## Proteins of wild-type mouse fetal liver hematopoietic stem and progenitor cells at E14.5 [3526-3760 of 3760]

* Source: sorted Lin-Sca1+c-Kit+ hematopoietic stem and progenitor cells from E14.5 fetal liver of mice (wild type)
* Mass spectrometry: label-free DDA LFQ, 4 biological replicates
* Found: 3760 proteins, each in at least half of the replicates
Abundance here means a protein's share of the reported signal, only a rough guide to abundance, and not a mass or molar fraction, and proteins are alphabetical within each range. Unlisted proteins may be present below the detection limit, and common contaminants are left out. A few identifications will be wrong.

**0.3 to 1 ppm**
gene	description
Abhd10	Palmitoyl-protein thioesterase ABHD10, mitochondrial
Abhd14b	Putative protein-lysine deacylase ABHD14B
Abitram	Protein Abitram
Acot13	Acyl-coenzyme A thioesterase 13
Adissp	Adipose-secreted signaling protein
Afap1l1	Actin filament-associated protein 1-like 1
Anapc4	Anaphase-promoting complex subunit 4
Ano10	Anoctamin-10
Armc8	Armadillo repeat-containing protein 8
Bckdhb	2-oxoisovalerate dehydrogenase subunit beta, mitochondrial
Brcc3	Lys-63-specific deubiquitinase BRCC36
Casp7	Caspase-7
Cast	Calpastatin
Cbll1	E3 ubiquitin-protein ligase Hakai
Cbr4	3-oxoacyl-[acyl-carrier-protein] reductase
Cd82	CD82 antigen
Cdc23	Cell division cycle protein 23 homolog
Cdc40	Pre-mRNA-processing factor 17
Celf1	CUGBP Elav-like family member 1
Cers5	Ceramide synthase 5
Chchd6	MICOS complex subunit Mic25
Chuk	Inhibitor of nuclear factor kappa-B kinase subunit alpha
Cog6	Conserved oligomeric Golgi complex subunit 6
Cox15	Heme A synthase COX15
Cpsf1	Cleavage and polyadenylation specificity factor subunit 1
Cryzl1	Quinone oxidoreductase-like protein 1
Ctnna2	Catenin alpha-2
Ctss	Cathepsin S
Cxxc1	CXXC-type zinc finger protein 1
Dimt1	Dimethyladenosine transferase
Dlg1	Disks large homolog 1
Dnaaf5	Dynein axonemal assembly factor 5
Dpysl3	Dihydropyrimidinase-related protein 3
Dusp23	Dual specificity protein phosphatase 23
Faf1	FAS-associated factor 1
Fnbp1	Formin-binding protein 1
Fnbp4	Formin-binding protein 4
Frmd8	FERM domain-containing protein 8
Fsaf1	40S small subunit processome assembly factor 1
Gimap1	GTPase IMAP family member 1
Gne	Bifunctional UDP-N-acetylglucosamine 2-epimerase/N-acetylmannosamine kinase
Golga4	Golgin subfamily A member 4
Grb7	Growth factor receptor-bound protein 7
Guk1	Guanylate kinase
H6pd	GDH/6PGL endoplasmic bifunctional protein
Hdgfl2	Hepatoma-derived growth factor-related protein 2
Herc4	Probable E3 ubiquitin-protein ligase HERC4
Icam2	Intercellular adhesion molecule 2
Ifi204	Interferon-activable protein 204
Ifi30	Gamma-interferon-inducible lysosomal thiol reductase
Ints14	Integrator complex subunit 14
Ist1	IST1 homolog
Itga2b	Integrin alpha-IIb
Kif3b/Kif3c	Kinesin-like protein KIF3B
Lancl1	Glutathione S-transferase LANCL1
Lin28b	Protein lin-28 homolog B
Lrrc8c	Volume-regulated anion channel subunit LRRC8C
Man2b2	Epididymis-specific alpha-mannosidase
Mapkapk2	MAP kinase-activated protein kinase 2
Mcat	Malonyl-CoA-acyl carrier protein transacylase, mitochondrial
Meis1	Homeobox protein Meis1
Mical3	[F-actin]-monooxygenase MICAL3
Mrpl1	Large ribosomal subunit protein uL1m
Mrpl18	Large ribosomal subunit protein uL18m
Mrpl2	Large ribosomal subunit protein uL2m
Msto1	Protein misato homolog 1
Nadk2	NAD kinase 2, mitochondrial
Nol11	Nucleolar protein 11
Nudt3	Diphosphoinositol polyphosphate phosphohydrolase 1
Pak1	Serine/threonine-protein kinase PAK 1
Parp9	Protein mono-ADP-ribosyltransferase PARP9
Pars2	Probable proline--tRNA ligase, mitochondrial
Pcid2	PCI domain-containing protein 2
Pex14	Peroxisomal membrane protein PEX14
Pla2g4a	Cytosolic phospholipase A2
Polb	DNA polymerase beta
Polr1b	DNA-directed RNA polymerase I subunit RPA2
Ppwd1	Peptidylprolyl isomerase domain and WD repeat-containing protein 1
Prg2	Bone marrow proteoglycan
Psmd9	26S proteasome non-ATPase regulatory subunit 9
Rab31	Ras-related protein Rab-31
Rad18	E3 ubiquitin-protein ligase RAD18
Ralb	Ras-related protein Ral-B
Rcn3	Reticulocalbin-3
Rprd1a	Regulation of nuclear pre-mRNA domain-containing protein 1A
Rufy3	Protein RUFY3
Sike1	Suppressor of IKBKE 1
Snf8	Vacuolar-sorting protein SNF8
Snx17	Sorting nexin-17
Ssu72	RNA polymerase II subunit A C-terminal domain phosphatase SSU72
Sts	Steryl-sulfatase
Stx8	Syntaxin-8
Swap70	Switch-associated protein 70
Taok3	Serine/threonine-protein kinase TAO3
Tap2	Antigen peptide transporter 2
Tbc1d9b	TBC1 domain family member 9B
Terf2	Telomeric repeat-binding factor 2
Thbs1	Thrombospondin-1
Tle5	TLE family member 5
Tlr13	Toll-like receptor 13
Tmem87a	Transmembrane protein 87A
Trappc5	Trafficking protein particle complex subunit 5
Trim71	E3 ubiquitin-protein ligase TRIM71
Trip10	Cdc42-interacting protein 4
Tut4	Terminal uridylyltransferase 4
Uba3	NEDD8-activating enzyme E1 catalytic subunit
Ube2r2	Ubiquitin-conjugating enzyme E2 R2
Ubxn7	UBX domain-containing protein 7
Vma22	Vacuolar ATPase assembly protein VMA22
Vps33a	Vacuolar protein sorting-associated protein 33A
Vps53	Vacuolar protein sorting-associated protein 53 homolog
Zdhhc21	Palmitoyltransferase ZDHHC21

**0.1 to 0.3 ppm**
symbol	protein
Abt1	Activator of basal transcription 1
Angel2	Protein angel homolog 2
Ap3s1	AP-3 complex subunit sigma-1
Atad5	ATPase family AAA domain-containing protein 5
Atp5mj	ATP synthase F(0) complex subunit j, mitochondrial
Camlg	Guided entry of tail-anchored proteins factor CAMLG
Ccdc124	Coiled-coil domain-containing protein 124
Cd68	Macrosialin
Cep295	Centrosomal protein of 295 kDa
Chmp6	Charged multivesicular body protein 6
Chrac1	Chromatin accessibility complex protein 1
Cnot7	CCR4-NOT transcription complex subunit 7
Coa3	Cytochrome c oxidase assembly factor 3 homolog, mitochondrial
Coa7	Cytochrome c oxidase assembly factor 7
Cox7a1	Cytochrome c oxidase subunit 7A1, mitochondrial
Cox7c	Cytochrome c oxidase subunit 7C, mitochondrial
Crebbp	Histone lysine acetyltransferase CREBBP
Cuta	Protein CutA
Cwf19l1	CWF19-like protein 1
Daxx	Death domain-associated protein 6
Dhcr7	7-dehydrocholesterol reductase
Dicer1	Endoribonuclease Dicer
Dlk1	Protein delta homolog 1
Dnaaf10	Dynein axonemal assembly factor 10
Dnase2	Deoxyribonuclease-2-alpha
Drg2	Developmentally-regulated GTP-binding protein 2
Ebf3/Ebf2/Ebf1	Transcription factor COE3
Eea1	Early endosome antigen 1
Ei24	Etoposide-induced protein 2.4
Ep300	Histone acetyltransferase p300
Exoc7	Exocyst complex component 7
Fam136a	Protein FAM136A
Fdx1	Adrenodoxin, mitochondrial
Fhl3	Four and a half LIM domains protein 3
Gins4	DNA replication complex GINS protein SLD5
Glipr2	Golgi-associated plant pathogenesis-related protein 1
Gphn	Gephyrin
Gstm5	Glutathione S-transferase Mu 5
Gtf2h2	General transcription factor IIH subunit 2
Hmg20a	High mobility group protein 20A
Ice2	Little elongation complex subunit 2
Ints11	Integrator complex subunit 11
Irak1	Interleukin-1 receptor-associated kinase 1
Kif16b	Kinesin-like protein KIF16B
Kit	Mast/stem cell growth factor receptor Kit
Klhl6	Kelch-like protein 6
Kyat3	Kynurenine--oxoglutarate transaminase 3
Lman2l	VIP36-like protein
Lrch1	Leucine-rich repeat and calponin homology domain-containing protein 1
Mbnl1/Mbnl2	Muscleblind-like protein 1
Mitd1	MIT domain-containing protein 1
Mrps15	Small ribosomal subunit protein uS15m
Msra	Mitochondrial peptide methionine sulfoxide reductase
Mtor	Serine/threonine-protein kinase mTOR
Myct1	Myc target protein 1
Naa10	N-alpha-acetyltransferase 10
Ncor1	Nuclear receptor corepressor 1
Ndufb1	NADH dehydrogenase [ubiquinone] 1 beta subcomplex subunit 1
Nnt	NAD(P) transhydrogenase, mitochondrial
Nqo2	Ribosyldihydronicotinamide dehydrogenase [quinone]
Nrp2	Neuropilin-2
Ogfod3	2-oxoglutarate and iron-dependent oxygenase domain-containing protein 3
Otud4	OTU domain-containing protein 4
Parp10	Protein mono-ADP-ribosyltransferase PARP10
Parp2	Poly [ADP-ribose] polymerase 2
Pcbd2	Pterin-4-alpha-carbinolamine dehydratase 2
Pla2g15	Lysosomal phospholipase A and acyltransferase
Ppm1f	Protein phosphatase 1F
Ppp1r18	Phostensin
Ppp2r5e	Serine/threonine-protein phosphatase 2A 56 kDa regulatory subunit epsilon isoform
Ppp3ca/Ppp3cc	Protein phosphatase 3 catalytic subunit alpha
Praf2	PRA1 family protein 2
Prex1	Phosphatidylinositol 3,4,5-trisphosphate-dependent Rac exchanger 1 protein
Prkar2a	cAMP-dependent protein kinase type II-alpha regulatory subunit
Prps1	Ribose-phosphate pyrophosphokinase 1
Pus7l	Pseudouridylate synthase PUS7L
Q8WUR0	Protein C19orf12 homolog
Qrsl1	Glutamyl-tRNA(Gln) amidotransferase subunit A, mitochondrial
Rab8b	Ras-related protein Rab-8B
Rala	Ras-related protein Ral-A
Rbpms2	RNA-binding protein with multiple splicing 2
Rdh14	Retinol dehydrogenase 14
Rnf220	E3 ubiquitin-protein ligase Rnf220
Rps6kb1	Ribosomal protein S6 kinase beta-1
RtcA	RNA 3'-terminal phosphate cyclase
Sbf1	Myotubularin-related protein 5
Sfxn2	Sideroflexin-2
Smc6	Structural maintenance of chromosomes protein 6
Ssbp3/Ssbp2	Single-stranded DNA-binding protein 3
Stx6	Syntaxin-6
Sumf2	Inactive C-alpha-formylglycine-generating enzyme 2
Syne3	Nesprin-3
Synj2bp	Synaptojanin-2-binding protein
Tab2	TGF-beta-activated kinase 1 and MAP3K7-binding protein 2
Tango2	Transport and Golgi organization 2 homolog
Timm21	Mitochondrial import inner membrane translocase subunit Tim21
Tiprl	TIP41-like protein
Tle3	Transducin-like enhancer protein 3
Tmem11	Transmembrane protein 11, mitochondrial
Tor1b	Torsin-1B
Trappc2l	Trafficking protein particle complex subunit 2-like protein
Ttc9c	Tetratricopeptide repeat protein 9C
Uck1	Uridine-cytidine kinase 1
Usp24	Ubiquitin carboxyl-terminal hydrolase 24
Vps4a	Vacuolar protein sorting-associated protein 4A
Vrk3	Serine/threonine-protein kinase VRK3
Washc5	WASH complex subunit 5
Wasl	Actin nucleation-promoting factor WASL
Wdr6	tRNA (34-2'-O)-methyltransferase regulator WDR6
Wwox	WW domain-containing oxidoreductase
Yeats4	YEATS domain-containing protein 4
Zeb2	Zinc finger E-box-binding homeobox 2

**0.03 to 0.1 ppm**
gene	protein name
B2m	Beta-2-microglobulin
Clp1	Polyribonucleotide 5'-hydroxyl-kinase Clp1
Ldb1	LIM domain-binding protein 1
Map2k4	Dual specificity mitogen-activated protein kinase kinase 4
Mef2d	Myocyte-specific enhancer factor 2D
Nmd3	60S ribosomal export protein NMD3
Pir	Pirin
Plekho2	Pleckstrin homology domain-containing family O member 2
Slc35b2	Adenosine 3'-phospho 5'-phosphosulfate transporter 1
Stard3nl	STARD3 N-terminal-like protein
Tex10	Testis-expressed protein 10